Title: Plasma proteome of human patients with idiopathic pulmonary arterial hypertension

Blood plasma was collected from patients with idiopathic pulmonary arterial hypertension (iPAH), a disease of unknown cause in which remodelling of the small pulmonary arteries raises pressure in the lung circulation and strains the right heart. It served as a reference for pulmonary hypertension arising from chronic lung disease. Plasma was cleared of cells and platelets by centrifugation and digested without depletion of abundant proteins.

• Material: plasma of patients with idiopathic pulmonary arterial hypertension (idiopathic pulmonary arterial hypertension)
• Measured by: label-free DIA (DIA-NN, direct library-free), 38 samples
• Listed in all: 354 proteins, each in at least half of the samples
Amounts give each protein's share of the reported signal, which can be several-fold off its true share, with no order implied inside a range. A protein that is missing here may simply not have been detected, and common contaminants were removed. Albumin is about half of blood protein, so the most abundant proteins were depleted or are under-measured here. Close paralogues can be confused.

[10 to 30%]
APOA1.

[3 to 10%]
ALB; HPX; IGHA1; IGLC3; P0DOX5 (Immunoglobulin gamma-1 heavy chain); SERPINA1; TF.

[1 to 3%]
A2M; AHSG; APOC3; C3; CLU; FGA; FGB; FGG; HP; IGHG2; IGHG3; IGHM.

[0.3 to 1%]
AGT; APOA4; APOB; APOC1; APOC2; APOE; C4B; C9; CFB; CFH; F2; FN1; HBA1; HBB; IGKC; IGKV3D-11/IGKV3-11; ITIH1; ITIH2; ITIH4; KNG1.
LRG1; ORM1; P0DOX7 (Immunoglobulin kappa light chain); PLG; SERPINA3; SERPINC1; SERPIND1; SERPINF2; SERPING1; TTR; VTN.

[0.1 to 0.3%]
A1BG; AFM; APOA2; APOH; C1S; C2; C4A; C5; C8A; CFI; CP; CPN2; GC; GSN; HPR; IGHG4; IGHV3-49; IGHV3-7; IGKV2-28/IGKV2D-28; IGKV3D-20; ITIH3; LUM; ORM2; P0DOX2 (Immunoglobulin alpha-2 heavy chain).
PON1; SAA4; SERPINA4; SERPINF1.

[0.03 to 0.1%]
AMBP; APCS; APOL1; AZGP1; BCHE; C1QB; C1QC; C1R; C6; C7; C8B; C8G; CLEC3B.
CPN1; DNAH11; ECM1; F10; F12; F5; FBLN1; FCN3; GPLD1; HBD; HRG; IGFALS; IGHV3-74.
IGKV1-17; IGKV2-30; IGKV2D-24/IGKV2-24; IGKV4-1; IGLC7; IGLL5; IGLV1-47; IGLV8-61; JCHAIN; KLKB1; LBP; LGALS3BP; P0DOX3 (Immunoglobulin delta heavy chain).
P0DOX4 (Immunoglobulin epsilon heavy chain); PON3; PROS1; PZP; SELENOP; SERPINA5; SERPINA6; SERPINA7; SHBG.

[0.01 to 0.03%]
ACTB/ACTG1; AMY1B/AMY1C/AMY1A; ANXA1; APMAP; APOC4; APOD; APOF; APOM; ATRN; B2M; C1QA; C1RL; C4BPA; CA1; CAST; CD14; CDH5; CHST9; CNDP1; COL6A3; COLEC11; COMP; CPB2; CST3; DDX11L8/DDX12P/DDX11; EFEMP1; F11.
F13A1; F13B; F7; F9; FCGR3A; FETUB; HABP2; HGFAC; IGHV2-26; IGHV3-15; IGHV3-64D; IGHV3-72; IGKV3-7; IGKV3D-15; IGLL1; IGLV2-18; IGLV3-10; IGLV3-21; IGLV3-25; IGLV3-9; IGLV4-69; IGLV7-46; LCAT; LPA; MASP1; MST1; PGLYRP2.
PLTP; PRDX2; PRG4; PROZ; QSOX1; SAA1; SERPINA10; TGFBI; VWF.

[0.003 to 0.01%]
ACTBL2; BTD; CA2; CETP; CFD; CFHR5; CFP; CHL1; COLEC10; CRP; CSF1R; DBH; ENPP2; FCGBP; GNPTG; GP1BA; GPX3; HBG1; HLA-G; HSPA5; ICAM2; IGFBP3; IGHV1-2; IGHV1-3; IGHV1-46; IGHV1-69; IGHV3-73.
IGHV4-4; IGHV5-51; IGKV1-27; IGKV1-8; IGKV2D-29; IGLV1-36; IGLV3-19; IL1RAP; LAMA1; LCP1; LDHB; LYZ; MASP2; MBL2; MMP2; NCAM1; P0DOX6 (Immunoglobulin mu heavy chain); PCOLCE; PCYOX1; PLXDC2; POSTN; PPBP; PROC; PTPRG; PTPRJ; RBP4; SELL.
TFRC; THBS1; TNXB; VASN; VCAM1.

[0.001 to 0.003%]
ACTA2/ACTG2; ADAMTS13; ADIPOQ; ALDOA; ANGPTL3; ANGPTL6; ANPEP; BLVRB; BPIFB1; CALR.
CAT; CDH13; CHGA; CNTN1; COL18A1; CRTAC1; CTSD; DSG2; FBLN5; FCN2.
GAPDH; HEG1; HSP90B1; ICAM1; IGFBP6; IGHV1-18; IGHV1-24; IGHV2-70; IGHV3-23; IGKV1-16.
IGKV1D-8; IGKV3-20; IGLV5-45; KRT18; LDHA; MAN1A1; MCAM; MINPP1; NRP1; OGN.
OIT3; OLFM1; PCSK9; PEPD; PI16; PIGR; PLA2G7; PPIA; PRAP1; PRDX6.
PTPRF; PVR; RAN; SLC4A1; SOD3; SPARCL1; SPTB; TPM3/TPM1.

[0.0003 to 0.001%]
ABI3BP; ACE; ALDOB; AMY2A; ANTXR1; APOA5; BPGM; CACNA2D1; CD44; CDH1; CKM; CPQ; CTSZ; DDI2; FGL1.
FLT4; GDI2; GGH; HSPA8; HSPG2; HYOU1; IGHV2-5; IGHV4-30-2; IGKV2-40/IGKV2D-40; IGKV2D-30; ISLR; ITGB1; LRP1; MSN; MYH1.
NID1; P4HB; PGK1; PRDX1; PTGDS; S100A9; SERPINA11; SPTA1; TGOLN2; TNC; TPI1; YWHAE.

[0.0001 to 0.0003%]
COL6A1; CTBS; H6PD; IGFBP5; VCL.

Apolipoprotein A-I, albumin, transferrin, IgG1 heavy chain, alpha-1-antitrypsin and hemopexin head the list, as expected for whole undepleted plasma. Coagulation and complement proteins, including the fibrinogen chains, complement C3, prothrombin and plasminogen, are prominent. Platelet basic protein is detected at a low level and may partly reflect platelet activation during handling.